## SWI/SNF-related matrix-associated actin-dependent regulator of chromatin subfamily B member 1 (Smarcb1) in Rattus norvegicus

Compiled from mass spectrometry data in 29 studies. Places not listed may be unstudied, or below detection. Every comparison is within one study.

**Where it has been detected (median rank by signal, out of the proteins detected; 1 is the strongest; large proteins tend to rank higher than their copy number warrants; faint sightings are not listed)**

heart primordium [no. 1100 of 7200 (1 study)]
primitive heart tube [no. 1500 of 7100 (1 study)]
INS-1E cells [no. 1800 of 10000 (1 study)]
thymus [no. 1400 of 3800 (1 study)]
atrial cardiomyocytes [no. 1500 of 4400 (1 study)]
lung [no. 2700 of 7600 (2 studies, 1900 to 3500)]
NR8383 cells [no. 2500 of 6000 (1 study)]
INS-1 cells [no. 2300 of 5000 (1 study)]
cerebellum molecular layer [no. 2400 of 5100 (1 study)]
submandibular gland [no. 2200 of 4700 (1 study)]
testis [no. 2500 of 5600 (1 study)]
R28 cells [no. 2200 of 4200 (1 study)]
bone marrow mesenchymal stromal cells [no. 3000 of 7300 (1 study)]
cortical neurons [no. 2500 of 4700 (1 study)]
hippocampus [no. 3300 of 8000 (3 studies, 3000 to 3900)]
PC12 cells [no. 2200 of 3600 (1 study)]
trigeminal ganglion [no. 2700 of 4800 (1 study)]
astrocytes [no. 2400 of 3700 (1 study)]
kidney [no. 3400 of 7300 (3 studies, 2500 to 4400)]
spinal cord [no. 3300 of 6900 (2 studies, 1900 to 4800)]
cerebellar white matter [no. 2800 of 4900 (1 study)]
glomerulus [no. 3300 of 6200 (1 study)]
nucleus accumbens [no. 3600 of 5900 (2 studies, 3100 to 4100)]
heart [no. 3900 of 6500 (2 studies, 3700 to 4100)]
kidney tubules [no. 4100 of 5900 (1 study)]
neurointermediate lobe of pituitary [no. 5400 of 7800 (1 study)]

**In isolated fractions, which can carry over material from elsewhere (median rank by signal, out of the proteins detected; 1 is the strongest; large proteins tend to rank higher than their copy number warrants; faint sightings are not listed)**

forebrain, nucleus [no. 120 of 850 (1 study)]
INS-1E cells, nucleus [no. 520 of 9300 (1 study)]
INS-1E cells, membranes [no. 1300 of 9300 (1 study)]

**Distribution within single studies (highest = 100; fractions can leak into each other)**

fractions of INS-1E cells: nucleus 100, membranes 19, whole 13, cytoplasm 2

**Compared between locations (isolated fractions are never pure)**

Rattus norvegicus INS-1E cells | cytoplasm vs total lysate | 12× lower (n=3)
Rattus norvegicus INS-1E cells | nucleus vs total lysate | 6.9× higher (n=3)